== fryA (Multiphosphoryl transfer protein 1) in Escherichia coli ==

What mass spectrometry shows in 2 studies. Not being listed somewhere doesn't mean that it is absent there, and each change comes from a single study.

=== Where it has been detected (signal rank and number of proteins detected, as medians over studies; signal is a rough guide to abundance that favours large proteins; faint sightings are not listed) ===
cultured cells | rank 1800 of 2600 (1 study)

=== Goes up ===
5x rnpA49 amplification vs rnpA49 parent, both at 30 C, in Escherichia coli K-12 MG1655 cultures: 1.4× (n=2)

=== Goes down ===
5x rnpA49 amplification vs rnpA49 parent, both at 40 C, in Escherichia coli K-12 MG1655 cultures: 1.6× (n=2)